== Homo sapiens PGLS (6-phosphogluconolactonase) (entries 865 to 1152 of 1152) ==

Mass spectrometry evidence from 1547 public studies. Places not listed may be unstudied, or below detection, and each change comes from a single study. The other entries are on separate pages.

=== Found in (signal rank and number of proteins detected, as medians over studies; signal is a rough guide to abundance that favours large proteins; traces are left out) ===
- HaCaT cells (Homo sapiens with Human alphaherpesvirus 1): rank 2800 of 5800 (1 study)
- CuFi-5 cells: rank 2300 of 3700 (1 study)
- OV231 cells: rank 3200 of 7200 (1 study)
- soleus muscle: rank 2300 of 3600 (1 study)
- HSMM-C3 cells: rank 2500 of 4100 (1 study)
- dermal lymphatic endothelial cells: rank 2600 of 4600 (1 study)
- OCI-Ly1 cells: rank 3500 of 7900 (1 study)
- urothelial tumoroids: rank 2500 of 3800 (1 study)
- liver spheroids: rank 3100 of 5900 (1 study)
- metastatic pancreatic ductal adenocarcinoma tumor: rank 3400 of 7000 (1 study)
- K029A cells: rank 3400 of 6600 (1 study)
- PEO1 cells: rank 3300 of 6300 (1 study)
- giant cell tumor of bone cells: rank 3700 of 7000 (1 study)
- vertebra bone marrow: rank 3300 of 5400 (1 study)
- bladder cancer cell lines: rank 3100 of 4900 (1 study)
- 1BR3-hTERT cells: rank 3900 of 7400 (1 study)
- NCI-H929 cells: rank 4400 of 8500 (1 study)
- Flp-In T-REx 293 cells: rank 4500 of 8300 (1 study)

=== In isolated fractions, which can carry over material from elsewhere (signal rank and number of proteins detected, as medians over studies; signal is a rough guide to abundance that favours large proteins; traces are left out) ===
- Capan-2 cells, culture medium: rank 63 of 560 (1 study)
- urine, extracellular vesicles: rank 130 of 1600 (8 studies, middle half 66 to 210)
- foreskin fibroblasts, cytoplasm: rank 290 of 5900 (1 study)
- MHCC97L cells, culture medium: rank 140 of 1100 (1 study)
- THP-1 cells, culture medium: rank 190 of 2000 (1 study)
- bone marrow mesenchymal stromal cells, culture medium: rank 200 of 1900 (1 study)
- LS1034 cells, culture medium: rank 380 of 5700 (1 study)
- glioblastoma cells, culture medium: rank 250 of 2300 (2 studies, 230 to 270)
- engineered vascular tissue, soluble extract: rank 470 of 8100 (1 study)
- MCF-7 cells, culture medium: rank 130 of 580 (1 study)
- stem cells from human exfoliated deciduous teeth, culture medium: rank 250 of 2100 (1 study)
- SW480 cells, culture medium: rank 330 of 3700 (2 studies, 210 to 450)
- seminal plasma, extracellular vesicles: rank 270 of 2200 (1 study)
- neutrophils, cytosol: rank 240 of 1500 (1 study)
- MDA-MB-231 cells, extracellular vesicles: rank 230 of 1300 (2 studies, 130 to 320)
- MDA-MB-231 cells, cytosol: rank 420 of 4200 (1 study)
- MDA-MB-468 cells, culture medium: rank 320 of 2400 (1 study)
- adipocytes, culture medium: rank 260 of 1600 (1 study)
- white matter, extracellular vesicles: rank 420 of 3500 (1 study)
- COLO 205 cells, culture medium: rank 340 of 2200 (1 study)
- mesenchymal stromal cells, extracellular vesicles: rank 330 of 2200 (1 study)
- breast cancer cell lines, culture medium: rank 270 of 1500 (1 study)
- MCF10A cells, extracellular vesicles: rank 260 of 1300 (2 studies, 140 to 380)
- fetal cortex cerebroids, cellular CHAPS-soluble fraction: rank 370 of 2700 (1 study)
- dental pulp stem cells, culture medium: rank 350 of 2300 (1 study)
- iPSC-derived astrocytes, extracellular vesicles: rank 440 of 3600 (1 study)
- blood, depleted of abundant proteins: rank 240 of 1100 (1 study)
- HT-29 cells, culture medium: rank 350 of 2200 (1 study)
- iPSC-derived motor neurons, synaptosomes: rank 430 of 3300 (1 study)
- SiHa cells, cytoplasm: rank 350 of 2200 (1 study)
- LoVo cells, culture medium: rank 350 of 2100 (1 study)
- myotubes, culture medium: rank 390 of 2500 (1 study)
- pancreatic ductal adenocarcinoma cells, secretome: rank 440 of 3100 (1 study)
- iPSC-derived astrocytes, culture medium: rank 450 of 3100 (1 study)
- bronchoalveolar lavage fluid, depleted of abundant proteins: rank 290 of 1200 (2 studies, 150 to 420)
- IMR-90 cells, soluble fraction: rank 720 of 7100 (1 study)
- circulating angiogenic cells, culture medium: rank 290 of 1100 (1 study)
- engineered vascular tissue, ECM-enriched extract (guanidine): rank 770 of 7800 (1 study)
- MDA-MB-231 cells, sheddome supernatant: rank 400 of 2100 (1 study)
- leukocyte- and platelet-rich fibrin, culture medium: rank 270 of 900 (1 study)
- Huh7 cells, culture medium: rank 340 of 1400 (1 study)
- MDA-MB-231 cells, nucleus: rank 620 of 4600 (1 study)
- iPSC-derived astrocytes, extracellular vesicles (Homo sapiens with JC polyomavirus): rank 570 of 3600 (1 study)
- MDA-MB-231 cells, culture medium: rank 490 of 2700 (3 studies, 440 to 650)
- MHCCLM3 cells, extracellular vesicles: rank 370 of 1500 (1 study)
- Caco-2 cells, culture medium: rank 460 of 2200 (1 study)
- HEK293 cells, soluble fraction: rank 650 of 4300 (1 study)
- HNSCC cell lines, culture medium: rank 550 of 3000 (1 study)
- fetal cortex cerebroids, insoluble extracellular matrix fraction: rank 510 of 2500 (1 study)
- U937 cells, culture medium: rank 470 of 2100 (1 study)
- pancreatic cancer cell lines, culture medium: rank 570 of 2900 (2 studies, 490 to 650)
- BxPC-3 cells, culture medium: rank 530 of 2600 (1 study)
- fetal cortex cerebroids, soluble ECM fraction: rank 560 of 2800 (1 study)
- fibroblasts, cytosol: rank 830 of 6100 (1 study)
- virions (Human betaherpesvirus 5 with Homo sapiens): rank 560 of 2800 (1 study)
- amniotic fluid, extracellular vesicles: rank 620 of 3400 (3 studies, 440 to 890)
- HEK293 cells, cytosol: rank 640 of 3500 (1 study)
- lung, soluble fraction: rank 520 of 2300 (1 study)
- HEK293F cells, cytoplasm: rank 830 of 5700 (1 study)
- fibroblasts, cytosol (Homo sapiens with Murine respirovirus): rank 860 of 5900 (1 study)
- HUVEC, culture medium: rank 620 of 3100 (1 study)
- spinal cord, synaptoneurosomes: rank 850 of 5500 (1 study)
- SUIT-2 cells, culture medium: rank 500 of 1900 (1 study)
- Jurkat cells, extracellular vesicles: rank 780 of 4600 (1 study)
- stomach, ultrafiltrate below 10 kDa: rank 480 of 1700 (1 study)
- HCT116 cells, cytoplasm: rank 680 of 3200 (1 study)
- MIA PaCa-2 cells, culture medium: rank 610 of 2600 (2 studies, 580 to 650)
- C-33 A cells, cytoplasm: rank 590 of 2300 (1 study)
- pancreatic stellate cells, culture medium: rank 580 of 2100 (1 study)
- MIA PaCa-2 cells, soluble fraction: rank 580 of 2000 (1 study)
- colorectal cancer organoids, culture medium: rank 790 of 3700 (1 study)
- neuroblastoma xenograft, plasma membrane: rank 880 of 4400 (1 study)
- colorectal cancer cell lines, culture medium: rank 850 of 4100 (1 study)
- PC-3 cells, extracellular vesicles: rank 800 of 3600 (1 study)
- HCT116 cells, culture medium: rank 680 of 2400 (1 study)
- MEG-01 cells, secretome: rank 680 of 2300 (1 study)
- MDS-L cells, nucleus: rank 700 of 2400 (1 study)
- A549 cells, late endosomes (Homo sapiens with Influenza A virus): rank 1200 of 7200 (1 study)
- umbilical vein endothelial cells, mitochondria (Homo sapiens with Acinetobacter baumannii): rank 720 of 2600 (1 study)
- HT-29 cells, extracellular vesicles: rank 700 of 2300 (1 study)
- LAPC-4 cells, extracellular vesicles: rank 1100 of 5600 (1 study)
- cancer-associated fibroblasts, culture medium: rank 930 of 4100 (1 study)
- IMR-90 cells, insoluble fraction: rank 1300 of 7300 (1 study)
- retina, RIPA buffer extract: rank 1000 of 4600 (1 study)
- ascites, extracellular vesicles: rank 820 of 2900 (1 study)
- lung cancer cell lines, culture medium: rank 990 of 4100 (1 study)
- HEK293F cells, cytosol: rank 830 of 2900 (1 study)
- hippocampus, RIPA buffer extract: rank 1000 of 4200 (1 study)
- retina, lysis buffer extract: rank 1100 of 4400 (1 study)
- HEK293T cells, extracellular vesicles: rank 1000 of 4200 (1 study)
- hippocampus, lysis buffer extract: rank 1100 of 4300 (1 study)
- MDA-MB-231 cells, membranes: rank 1100 of 4300 (1 study)
- brain white matter, myelin: rank 1200 of 4600 (1 study)
- BLaER1 cells, chromatin: rank 1300 of 4800 (1 study)
- angular gyrus, sarkosyl-insoluble fraction: rank 1700 of 7500 (1 study)
- A549 cells, early endosomes (Homo sapiens with Influenza A virus): rank 2000 of 7400 (1 study)

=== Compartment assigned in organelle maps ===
- cytosol: U2OS cells, Flp-In 293 cells, HFFF2 cells, HEK293 cells, SGBS adipocytes, SGBS preadipocytes, THP-1 cells, iNeurons, HaCaT cells, iPSC-CMs, CFBE41o- cells, A549 cells

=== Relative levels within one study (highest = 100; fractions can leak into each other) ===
- haematopoietic and lymphoid cancer cell lines 100, kidney cancer cell lines 56, large intestine cancer cell lines 55, stomach cancer cell lines 54, down to upper aerodigestive tract cancer cell lines 26
- MDA-MB-157 cells 100, HCC1419 cells 80, HCC1143 cells 66, BT-20 cells 57, down to HCC38 cells 37
- cortical neurons 100, neural progenitor cells 46, induced pluripotent stem cells 26
- foreskin fibroblasts 100, embryoid bodies 88, induced pluripotent stem cells 56
- Caki-2 cells 100, A-498 cells 60, Caki-1 cells 53, ECRF24 cells 46, down to ACHN cells 41
- MV4-11 cells 100, OCI-AML3 cells 87, MM1 cells 87, OCI-AML5 cells 84, down to HL-60 cells 17
- G-361 cells 100, A375 cells 86, SK-MEL-1 cells 62, SH-4 cells 59, down to RPMI-7951 cells 42
- TALL-104 cells 100, COG-LL-394h cells 93, PEER cells 86, HPB-ALL cells 86, down to TANOUE cells 47
- COR-L24 cells 100, TT cells 99, SU.86.86 cells 31, KYSE-270 cells 25
- fractions of trophectoderm stem cells: whole 100, extracellular vesicles 79, nanovesicles 30
- SK-N-AS cells 100, CAL-33 cells 86, Jurkat cells 74, HEK293T cells 42
- skull 100, vertebra 95, pelvis 42
- RPE1 cells 100, HEK293T cells 24, U2OS cells 22, HCT116 cells 17
- SNU-387 cells 100, SNU-182 cells 59, PH5CH hepatocytes 57, Hep3B cells 54, down to HuH-1 cells 20
- NCI-H1975 cells 100, NCI-H2030 cells 89, A431 cells 69, SK-MEL-2 cells 60, down to Jurkat cells 28
- SW1990 cells 100, AsPC-1 cells 52, Panc 10.05 cells 39, MIA PaCa-2 cells 25, down to HPAC cells 20
- SNU-387 cells 100, PH5CH-LTm cells 75, PH5CM-LTb1 cells 69, SNU-182 cells 60, down to HuH-1 cells 21
- NCI-H1975 cells culture medium 100, NCI-H23 cells culture medium 41, NCI-H1437 cells culture medium 35
- pancreatic stellate cells 100, PANC-1 and stellate cell co-culture 55, PANC-1 cells 46
- CaOV3 cells 100, SK-OV-3 cells 71, OVSAHO cells 71, KURAMOCHI cells 42, down to JHOC-5 cells 16
- gastric tumor tissue immune cells 100, gastric tumor stroma 80, gastric tumor tissue 42
- fractions of neural stem cells: cytosol 100, whole 80, nucleus 25
- MOLM-16 cells 100, NOMO-1 cells 55, K562 cells 32
- fractions of HEK293T cells: REEP5-positive ER membrane vesicles 100, whole 61, microsomes 47
- fractions of MDA-MB-231 cells: large extracellular vesicles 100, blebbisomes 73, motile vesicles 65, small extracellular vesicles 33

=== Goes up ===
- human 22Rv1 prostate cancer cells vs human RWPE-1 benign prostate epithelial cells; 22Rv1 prostate cancer cells vs benign RWPE-1 cells, both in MEM: 2-fold (n=3)
- chromatin fraction of human BLaER1 cells; 24 h after induction vs uninduced, both DMSO vehicle: 1.6-fold (n=3)
- blood plasma fractions of elderly patients after depletion of abundant proteins; activated platelet-rich plasma vs platelet-poor plasma: 14-fold (n=32)
- human Calu-3 cells; SARS-CoV-2 infection (24 h) vs mock: 1.8-fold (n=3)
- human cerebral organoids derived from stem cells; day 25 vs day 0 of differentiation: 1.3-fold (n=4)
- human cerebral organoids derived from stem cells; day 43 vs day 0 of differentiation: 1.4-fold (n=4)
- human cerebral organoids derived from stem cells; day 70 vs day 0 of differentiation: 1.7-fold (n=4)
- human cerebral organoids derived from stem cells; day 120 vs day 0 of differentiation: 1.8-fold (n=4)
- cerebrospinal fluid from human patients; subarachnoid hemorrhage vs control: 1.7-fold (n=4)
- conditioned basal media from primary human coronary artery smooth muscle cells; L37AY40A mutant anastellin (30 µM, 24 h) vs untreated: 1.5-fold (n=3)
- cortical neurons differentiated from human induced pluripotent stem cells vs neural progenitor cells differentiated from human induced pluripotent stem cells; neurons vs neural progenitor cells: 1.9-fold (n=6)
- 10-week cortical organoids differentiated from human induced pluripotent stem cells vs human induced pluripotent stem cells (UCLiOO017-A-1 line); cortical organoids (IDMA medium) vs undifferentiated iPSCs: 2.9-fold (n=3)
- 10-week cortical organoids differentiated from human induced pluripotent stem cells vs human induced pluripotent stem cells (UCLiOO017-A-1 line); cortical organoids (BrainPhys medium) vs undifferentiated iPSCs: 2-fold (n=3)
- normal human dermal fibroblasts cultured in vitro; conversion into adipocyte-like cells vs non-converted fibroblasts: 1.6-fold (n=6)
- human neocortex-derived neuroepithelial stem cell cultures; 30 days of differentiation vs undifferentiated stem cells: 2.2-fold (n=3)
- human neocortex-derived neuroepithelial stem cell cultures; 60 days of differentiation vs undifferentiated stem cells: 1.6-fold (n=3)
- human neocortex-derived neuroepithelial stem cell cultures; 90 days of differentiation vs undifferentiated stem cells: 1.7-fold (n=3)
- human neocortex-derived neuroepithelial stem cell cultures; 120 days of differentiation vs undifferentiated stem cells: 1.8-fold (n=2)
- embryoid bodies differentiated from human hi12 iPSCs vs human hi12 induced pluripotent stem cells; embryoid bodies vs iPSCs: 1.5-fold (n=3)
- embryoid bodies differentiated from human H9 embryonic stem cells vs human H9 embryonic stem cells; embryoid body differentiation vs undifferentiated stem cells: 1.3-fold (n=3)
- laser-microdissected epithelial cells from human fallopian tube lesions and high-grade serous carcinoma; invasive carcinoma vs FOXJ1-negative epithelium: 1.5-fold (n=6)
- frontal cortex tissue homogenates from human donors; cerebral amyloid angiopathy vs non-demented controls (Braak 0-3): 1.6-fold (n=5)
- human HEK293 cells; MRPS27 knockout vs wild type: 1.6-fold (n=4)
- human HEK293T cells; chronic heat stress 39 °C for 4 days vs 37 °C, Hsp90α knockout: 1.9-fold (n=3)
- human HEK293T cells; chronic heat stress 39 °C for 4 days vs 37 °C, Hsp90β knockout: 1.5-fold (n=3)
- human HEK293T cells; MG132 vs DMSO in cysteine-free medium: 1.7-fold (n=4)
- human induced pluripotent stem cells undergoing hepatogenic differentiation; day 12 of hepatogenic differentiation vs day 0 undifferentiated: 2.5-fold (n=4)
- human induced pluripotent stem cells undergoing hepatogenic differentiation; day 12 of HC3X differentiation vs day 0 undifferentiated: 2.8-fold (n=4)
- human induced pluripotent stem cells undergoing hepatogenic differentiation; day 20 of HC3X differentiation vs day 0 undifferentiated: 3-fold (n=4)
- immature hepatocytes (day 16 of differentiation) derived from human embryonic stem cells; HNF4A DNA-binding domain deletion vs wild type, at day 16: 1.6-fold (n=4)
- human HT29 colorectal cancer cells; PHD2 and GSTP1 double knockout vs control: 2.1-fold (n=3)
- human hTERT RPE-1 retinal pigment epithelial cells; ionizing radiation-induced senescence vs proliferating cells: 1.5-fold (n=4)
- human Huh7 hepatoma cells; SARS-CoV infection (48 h) vs mock: 1.3-fold (n=3)
- human Huh7 cells; 10 µM DUBTAC A1 (48 h) vs DMSO: 1.7-fold (n=3)
- human Huh7.5 hepatoma cells transduced with lentivirus; dengue virus 2 infection vs mock, in empty-vector control cells: 1.6-fold (n=5)
- proliferative early-passage human IMR90 lung fibroblasts; Inflachromene (5 days) vs untreated: 1.7-fold (n=3)
- proliferative early-passage human IMR90 lung fibroblasts; serum starvation (0.01% FBS, 1 day) vs complete medium: 1.6-fold (n=3)
- induced hepatocytes differentiated from human iPSCs in culture vs human induced pluripotent stem cells; induced hepatocytes vs iPSCs, both control: 2.3-fold (n=5)
- H9 human embryonic stem cells differentiating into induced neurons by NGN2 induction; day 6 vs day 0 of neuronal differentiation: 1.5-fold (n=2)
- H9 human embryonic stem cells differentiating into induced neurons by NGN2 induction; day 8 vs day 0 of neuronal differentiation: 1.5-fold (n=2)
- H9 human embryonic stem cells differentiating into induced neurons by NGN2 induction; day 10 vs day 0 of neuronal differentiation: 1.7-fold (n=2)
- H9 human embryonic stem cells differentiating into induced neurons by NGN2 induction; day 12 vs day 0 of neuronal differentiation: 1.8-fold (n=2)
- human iPSC-derived cells carrying doxycycline-inducible NGN2, cultured feeder-free; day 7 of neuronal induction vs undifferentiated iPSCs: 2-fold (n=3)
- human iPSC-derived cells carrying doxycycline-inducible NGN2, cultured feeder-free; day 14 of neuronal induction vs undifferentiated iPSCs: 1.6-fold (n=3)
- human iPSC-derived endothelial cells vs human induced pluripotent stem cells; iPSC-derived endothelial cells (day 21) vs undifferentiated iPSCs: 3-fold (n=3)
- human induced pluripotent stem cells differentiated into keratinocytes in culture; day 17 of differentiation vs day 0: 1.5-fold (n=5)
- human KOLF2.1J iPSCs differentiated into neurons in culture; day 7 of neuronal differentiation vs undifferentiated iPSCs: 1.6-fold (n=5)
- human KOLF2.1J iPSCs differentiated into neurons in culture; day 10 of neuronal differentiation vs undifferentiated iPSCs: 3.8-fold (n=5)
- human KOLF2.1J iPSCs differentiated into neurons in culture; day 14 of neuronal differentiation vs undifferentiated iPSCs: 4.7-fold (n=5)
- human KOLF2.1J iPSCs differentiated into neurons in culture; day 21 of neuronal differentiation vs undifferentiated iPSCs: 3.9-fold (n=5)
- human KOLF2.1J iPSCs differentiated into neurons in culture; day 28 of neuronal differentiation vs undifferentiated iPSCs: 3.5-fold (n=5)
- human K029A melanoma cells; chronic BRAF-inhibitor resistant vs parental, both DMSO-treated: 1.6-fold (n=3)
- human LUHMES cells differentiated towards neurons in culture; day 15 of differentiation vs day 0, wild type: 1.9-fold (n=3)
- human MCF7 breast cancer cells; STARD7 shRNA knockdown vs control shRNA: 1.8-fold (n=3)
- human MDA-MB-231 breast cancer cells; palbociclib (7 days) vs DMSO, in serum-containing medium: 1.6-fold (n=2)
- human MDA-MB-231 breast cancer cells; palbociclib (7 days) vs DMSO, serum-free medium for the last 24 h: 1.6-fold (n=3)
- serum-free culture medium of human MDA-MB-231 breast cancer cells; palbociclib (7 days) vs DMSO: 2-fold (n=3)
- human MDA-MB-231 breast cancer cells vs human MCF-10A breast epithelial cells; MDA-MB-231 triple-negative breast cancer cells vs non-tumorigenic MCF-10A cells: 1.9-fold (n=9)
- human MDA-MB-231 triple-negative breast cancer cells; radioresistant vs parental (radiosensitive): 2-fold (n=3)
- WHO grade I meningioma tumour tissue from patients; formalin-fixed paraffin-embedded vs fresh frozen preservation: 1.8-fold (n=8)
- human MO3.13 oligodendroglial cell line; PMA (96 h) vs untreated: 1.9-fold (n=3)
- neural progenitor cells differentiated from human induced pluripotent stem cells vs human induced pluripotent stem cells; neural progenitor cells vs pluripotent stem cells: 1.8-fold (n=6)
- 3D neural stem cell spheroids derived from human SBAD2 iPSCs by neural induction vs human SBAD2 induced pluripotent stem cells; day 21 neural stem cells vs day 0 iPSCs: 2.2-fold (n=5)
- human PANC-1 pancreatic cancer cells; RMC-7977 (168 h) vs DMSO: 1.7-fold (n=3)
- human PC3 prostate cancer cells vs human RWPE-1 benign prostate epithelial cells; PC3 prostate cancer cells vs benign RWPE-1 cells, both in MEM: 2.8-fold (n=3)
- human RD embryonal rhabdomyosarcoma cells; STAU1 knockdown vs control: 2.2-fold (n=3)
- human erythrocytes isolated from peripheral blood vs human circulating reticulocytes isolated from peripheral blood; erythrocytes vs circulating reticulocytes: 2.2-fold (n=4)
- human ReNcell neural stem cells differentiated into neurons; day 8 vs day 0 of neuronal induction, 2D culture: 1.8-fold (n=2)
- human ReNcell neural stem cells differentiated into neurons; day 18 vs day 0 of neuronal induction, 2D culture: 2.3-fold (n=2)
- human SH-SY5Y neuroblastoma cells; differentiated vs undifferentiated, wild type: 1.5-fold (n=3)
- human SH-SY5Y neuroblastoma cells; differentiation for 10 days vs undifferentiated, wild type: 1.5-fold (n=3)
- human pluripotent stem cells differentiating into cerebral organoids; 8 days vs 0 min of differentiation: 1.4-fold (n=4)
- human SUM159 breast cancer cells; MZ1-resistant vs parental: 1.6-fold (n=4)
- postoperative abdominal drain fluid from patients after pancreatic surgery; postoperative leakage vs no leakage, day 3 after surgery: 1.8-fold (n=14)
- laser-microdissected grey matter of temporal cortex from human post-mortem brain; semantic dementia vs non-demented controls: 1.5-fold (n=22)
- post-mortem middle temporal lobe grey matter from human donors; early-onset Alzheimer's disease vs age-matched cognitively unimpaired younger controls: 1.6-fold (n=11)
- culture supernatant of human THP-1 cells; TNF plus cycloheximide (24 h) vs before treatment: 1.5-fold (n=4)
- human naive pluripotent stem cells differentiated in 2D culture toward trophectoderm; 2% DMSO vs N2B27 medium without DMSO: 1.6-fold
- human WERI-RB1 retinoblastoma cells; etoposide-resistant WERI-ETOR vs parental WERI-RB1: 1.7-fold (n=5)

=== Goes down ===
- extracellular vesicles isolated from human amniotic fluid; term vs second trimester gestation: 1.6-fold (n=6)
- primary human brain astrocytes cultured from healthy cortical tissue; HIV-1 and SARS-CoV-2 co-infection vs mock: 1.4-fold (n=3)
- pan-cytokeratin-positive keratinocytes laser-microdissected from FFPE skin biopsies of people; toxic epidermal necrolysis vs healthy skin: 1.6-fold (n=5)
- human HCT116 colorectal cancer cells; BRG1 knockout after 8 months vs early time point: 1.5-fold (n=2)
- human HFF-1 foreskin fibroblasts; HCMV infection (72 h) vs mock, in wild-type cells: 1.7-fold (n=4)
- human HFFF-TERT fibroblasts; MG132 (from 2 h after infection) vs no MG132, in vaccinia virus infection at 12 h: 1.5-fold (n=3)
- human induced pluripotent stem cells 201B7 vs human dermal fibroblasts HDF1388 in culture; iPSC 201B7 vs parental dermal fibroblasts: 3.1-fold (n=3)
- human iPSC-derived cardiomyocytes; day 60 vs day 5 of maturation, cTnC D65A mutant: 1.8-fold (n=3)
- human Ff-I01 iPSCs differentiated into hepatocyte-like cells in 2D culture; day 7 of differentiation vs day 0 iPSCs: 1.6-fold (n=3)
- human Ff-I01 iPSCs differentiated into hepatocyte-like cells in 2D culture; day 9 of differentiation vs day 0 iPSCs: 1.4-fold (n=3)
- human Ff-I01 iPSCs differentiated into hepatocyte-like cells in 2D culture; day 11 of differentiation vs day 0 iPSCs: 1.7-fold (n=3)
- human Ff-I01 iPSCs differentiated into hepatocyte-like cells in 2D culture; day 13 of differentiation vs day 0 iPSCs: 1.5-fold (n=3)
- human Ff-I01 iPSCs differentiated into hepatocyte-like cells in 2D culture; day 17 of differentiation vs day 0 iPSCs: 1.8-fold (n=2)
- formalin-fixed paraffin-embedded kidney transplant biopsies from patients; T-cell-mediated rejection vs stable graft function control: quantified only in stable control (n=5, technical repeats)
- immortalized human KM155C25 skeletal muscle satellite cells; differentiation day 3 (72 h) vs proliferating myoblasts (day -1): 1.4-fold (n=3)
- immortalized human KM155C25 skeletal muscle satellite cells; differentiation day 4 (96 h) vs proliferating myoblasts (day -1): 1.4-fold (n=3)
- liver biopsies from adults; NASH vs healthy liver: 1.9-fold (n=4)
- human MCF-7 breast cancer cells FACS-sorted from 3D spheroids; co-culture with neural progenitor cells vs spheroids alone: 1.4-fold (n=4)
- human PaTu-8902 pancreatic cancer cells; 5 uM brequinar (24 h) vs DMSO: 1.3-fold (n=3)
- human PaTu-8902 pancreatic cancer cells; 500 nM brequinar (7 days) vs DMSO: 1.5-fold (n=3)
- human PSN1 pancreatic cancer cells; JNJ-64619178 plus indisulam (96 h) vs DMSO: 1.9-fold (n=8)
- human SKOV3-IP1 ovarian cancer cells; 500 nM decitabine vs untreated: 1.6-fold (n=3)
- formalin-fixed paraffin-embedded soft tissue sarcoma tumours from patients; leiomyosarcoma vs undifferentiated pleomorphic sarcoma: 1.7-fold (n=10)
- human SW620 colorectal cancer cells; oxaliplatin vs untreated, both with scramble siRNA: 5.5-fold (n=3)
- human U251 glioblastoma cells under continuous temozolomide treatment; temozolomide for 6 days vs untreated: 1.6-fold (n=5)
- human U251 glioblastoma cells under continuous temozolomide treatment; temozolomide for 10 days vs untreated: 1.5-fold (n=5)
- human U-2 OS osteosarcoma cells; CPSF6 knockdown vs non-silencing control, both at 39 °C: 1.7-fold (n=4)
- urine of people in living kidney transplantation; recipients 4 weeks after transplantation vs donors before transplantation: 2.4-fold (n=23)

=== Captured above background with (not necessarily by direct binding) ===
- GlcNAz click-chemistry pull-downs from human HEK293T cells; GlcNAz labeling vs no GlcNAz: 6.7-fold (n=3)
- click chemistry streptavidin pull-downs (hydroxylamine eluted) from human HEK293T cells; alk-16 labelling vs DMSO, both hydroxylamine eluted: quantified only in alk-16 (n=3)
- anti-FLAG pull-downs from human HEK293T cells; NUDT5 Y74F-3xFlag pull-down vs untagged control pull-down: 2.1-fold (n=3, technical repeats)
- WEL028 probe streptavidin pull-downs from human HL-60 cells differentiated towards macrophages with PMA (16 nM, 48 h); WEL028 (1 µM, 48 h) probe pull-down vs DMSO vehicle, FES S700C knock-in: quantified only in S700C WEL028 (n=3)
- human L3.6pl pancreatic cancer cells; 3D spheroids (tumor-initiating cell enriched) vs 2D culture: 1.5-fold (n=2)
- streptavidin pull-downs from human cells with doxycycline-induced NRAS Q61R expression after 14 days of senescence induction; 673A-MA probe pull-down vs DMSO no-probe control: 6.5-fold (n=4)
- primary high-grade serous ovarian cancer cells derived from patient ascites and cultured ex vivo; 3D spheres enriched for cancer stem cells vs adherent 2D culture: 2.1-fold (n=10)

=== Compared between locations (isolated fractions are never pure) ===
- Homo sapiens A549 cells; late vs early endosomes, infected without amphotericin B: 2-fold higher (n=3)
- guanidine-HCl extracts of thoracic aortic aneurysm tissue from patients; anion exchange late peak vs protein extract: 4-fold lower (n=4)
- extracellular vesicles isolated by density gradient from postmortem brain tissue of individuals with Alzheimer's disease; density fraction 4 (endo-lysosomal-enriched EVs) vs fraction 1 (plasma membrane-enriched EVs): 2.1-fold lower (n=8)
- extracellular vesicles isolated by density gradient from postmortem brain tissue of individuals with Alzheimer's disease; density fraction 7 (mitochondria-enriched EVs) vs fraction 4 (endo-lysosomal-enriched EVs): 1.8-fold lower (n=8)
- extracellular vesicles isolated by density gradient from postmortem brain tissue of individuals with Alzheimer's disease; density fraction 8 vs fraction 1: 2.9-fold lower (n=5)
- Homo sapiens CD4+ T cells; nucleus vs cytosol, resting cells: 3.9-fold lower (n=3)
- Homo sapiens CD4+ T cells; membrane/organelle fraction vs cytosol, resting cells: 4.1-fold lower (n=3)
- Homo sapiens; artery vs adjacent parenchyma, non-demented control: 1.7-fold higher (n=4)
- Homo sapiens cultured cells; nucleus vs cytoplasm in mock-infected cells: 16-fold lower (n=4)
- conditioned medium of human DiFi colorectal cancer cells; supermeres vs extracellular vesicle pellet, 2D culture: quantified only in Supermere 2D (n=3)
- Homo sapiens; embryonic stem cells vs foreskin fibroblasts: 1.5-fold lower (n=3)
- Homo sapiens; fibroblasts vs iPSCs: 1.7-fold higher (n=3)
- Homo sapiens; foreskin fibroblasts vs H9 embryonic stem cells: 1.4-fold higher (n=3)
- Homo sapiens; foreskin fibroblasts vs HS980 embryonic stem cells: 1.4-fold higher (n=3)
- Homo sapiens foreskin fibroblasts; nuclear vs cytoplasmic fraction, mock-infected: 27-fold lower (n=3)
- Homo sapiens; tumor cell regions vs cancer-associated fibroblast regions: 1.9-fold lower (n=3)
- Homo sapiens HEK293F cells; nuclear fraction vs cytoplasmic fraction: 15-fold lower (n=4)
- human HEK293T cells expressing cleavable epitope-tagged REEP5; microsomes vs cell lysate: 1.4-fold lower (n=3)
- human HEK293T cells expressing cleavable epitope-tagged SEC61b; microsomes vs cell lysate: 1.4-fold lower (n=3)
- Homo sapiens; HepG2 cells vs PH5CH hepatocytes: 1.7-fold lower (n=3)
- Homo sapiens; HLE cells vs PH5CH hepatocytes: 1.6-fold lower (n=3)
- Homo sapiens; Huh-7 Lunet hepatoma cells vs HEK293 cells: 1.6-fold higher (n=4)
- Homo sapiens; KURAMOCHI vs OVSAHO cells: 1.7-fold lower (n=6)
- Homo sapiens; KURAMOCHI vs CAOV3 cells: 2.4-fold lower (n=6)
- extracellular vesicles from human MDA-MB-231 breast cancer cells; MoVes vs small EVs: 2-fold higher (n=3)
- Homo sapiens; monocytes vs CD8+ T cells: 3.2-fold higher (n=4)
- human neural stem cells; nucleus vs whole cell input: 2.8-fold lower (n=4)
- human neural stem cells; nucleus vs cytosol: 3.8-fold lower (n=4)
- Homo sapiens; stroma vs tumor epithelium: 1.8-fold higher (n=15)
- Homo sapiens; PC3 vs 22RV1 cells, both vehicle controls in full medium: 1.9-fold lower (n=2)
- Homo sapiens; RKO cells vs iPSCs: 1.5-fold lower (n=3)
- Homo sapiens; skull vs pelvis: 2.4-fold higher (n=15)
- human SW620 colorectal cancer cells; large extracellular vesicles vs cell lysate: 1.5-fold higher (n=3)
- laser-microdissected formalin-fixed post-mortem human brain tissue; white matter vs cortex in control brain: 2.5-fold higher (n=3)